## Homo sapiens AMY2B (Alpha-amylase 2B) [P19961]

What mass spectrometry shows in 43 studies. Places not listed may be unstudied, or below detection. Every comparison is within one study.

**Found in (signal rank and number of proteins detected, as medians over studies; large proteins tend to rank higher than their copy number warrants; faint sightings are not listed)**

- exocrine pancreas; #27 of 6700 (1 study)
- stool; #15 of 370 (1 study)
- municipal wastewater influent (microbial community with Homo sapiens); #76 of 9000 (1 study)
- feces; #60 of 610 (1 study)
- endometrium; #170 of 4000 (1 study)
- pancreas; #140 of 2600 (7 studies, 7 to 1200)
- urine; #190 of 810 (14 studies, middle half 120 to 200)
- gut microbiome (microbial community with Homo sapiens); #200 of 790 (1 study)
- stool microbiome (microbial community with Homo sapiens); #200 of 720 (1 study)
- feces (microbial community with Homo sapiens); #120 of 220 (4 studies, 48 to 420)
- pancreatic islets; #870 of 5200 (2 studies, 630 to 1100)
- exocrine pancreas parenchyma; #970 of 2500 (1 study)
- saliva (microbial community with Homo sapiens); #700 of 1100 (1 study)
- pancreatic tumor; #2100 of 8200 (2 studies)
- pancreatic stroma; #1900 of 5300 (1 study)
- sputum; #1100 of 1900 (2 studies, 1100 to 1200)
- visceral adipose tissue; #1600 of 2500 (1 study)
- NT2-D1 cells; #3200 of 5000 (1 study)

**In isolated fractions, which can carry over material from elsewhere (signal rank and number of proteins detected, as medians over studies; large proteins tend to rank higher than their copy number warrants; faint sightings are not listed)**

- wastewater, soluble fraction (Homo sapiens with Sus scrofa with Gallus gallus with Bos taurus with Rattus norvegicus with Mus musculus); #67 of 620 (1 study)

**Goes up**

- postoperative abdominal drain fluid from patients after pancreatic surgery; postoperative leakage vs no leakage, day 1 after surgery: 48× (n=14)
- 0.2 µm-filtered soluble fraction of 24-h composite wastewater from the inlets of 10 wastewater treatment plants in Catalonia; April vs December sampling: 3× (n=10)

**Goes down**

- cerebrospinal fluid from human patients; subarachnoid hemorrhage vs control: 2.1× (n=4)
- microdissected parenchymal regions of pancreas from pancreatic ductal adenocarcinoma patients; neoplastic parenchyma vs histologically healthy acinar parenchyma: 26× (n=9)
- human MDA-MB-231BR breast cancer cells; Plasmax vs DMEM culture medium: quantified only in DMEM (n=3)
- formalin-fixed paraffin-embedded pancreas tissue from people; acinar cell carcinoma vs normal: 7.6× (n=9)
- formalin-fixed paraffin-embedded pancreas tissue from people; pancreatoblastoma vs normal: 160× (n=9)
- formalin-fixed paraffin-embedded pancreas tissue from people; pancreatic ductal adenocarcinoma vs normal: quantified only in normal (n=9)
- urine of adult people; CKD stage 3 vs healthy controls: 3.5× (n=6)
- urine of adult people; CKD stage 5 vs healthy controls: 18× (n=6)
- urine of adult people; CKD stage 5 vs CKD stage 1: 6.9× (n=9)
- urine of people in living kidney transplantation; recipients 4 weeks after transplantation vs donors before transplantation: 1.6× (n=23)

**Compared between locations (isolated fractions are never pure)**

- Homo sapiens; islets vs exocrine tissue, non-pregnant: 9.4× lower (n=6)